== TNXB – Tenascin XB, Macaca mulatta ==

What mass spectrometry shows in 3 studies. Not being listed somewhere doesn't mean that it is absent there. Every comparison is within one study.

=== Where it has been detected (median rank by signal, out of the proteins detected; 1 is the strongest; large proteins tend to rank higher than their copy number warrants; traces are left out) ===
- ovary — rank 390 of 4400 (1 study)
- uterus — rank 470 of 4800 (1 study)
- facial skin — rank 400 of 3400 (1 study)
- femoral vein — rank 460 of 3300 (1 study)
- aortic arch — rank 590 of 4800 (1 study)
- lung — rank 720 of 6200 (1 study)
- skin of back — rank 720 of 5300 (1 study)
- carotid artery — rank 660 of 4500 (1 study)
- femoral artery — rank 710 of 3500 (1 study)
- thyroid gland — rank 990 of 5000 (1 study)
- fallopian tube — rank 1100 of 6400 (1 study)
- ileocecum — rank 1100 of 5300 (1 study)
- cecum — rank 1200 of 6500 (1 study)
- cerebrospinal fluid — rank 430 of 750 (1 study)
- liver — rank 1200 of 4900 (1 study)
- adrenal gland — rank 1500 of 7100 (1 study)
- duodenum — rank 1500 of 5900 (1 study)
- spleen — rank 1600 of 6400 (1 study)
- heart — rank 1200 of 3300 (1 study)
- stomach — rank 1800 of 6600 (1 study)
- thymus — rank 3100 of 6800 (1 study)
- kidney — rank 2900 of 5900 (1 study)
- pancreas — rank 3500 of 5300 (1 study)

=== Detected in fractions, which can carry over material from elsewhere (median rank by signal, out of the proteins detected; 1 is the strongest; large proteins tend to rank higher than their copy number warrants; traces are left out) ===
- amniotic fluid, depleted of abundant proteins — rank 160 of 1300 (1 study)

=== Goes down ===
- albumin-depleted amniotic fluid from pregnant rhesus macaques; gestation day 135 vs day 85: 1.4x (n=7)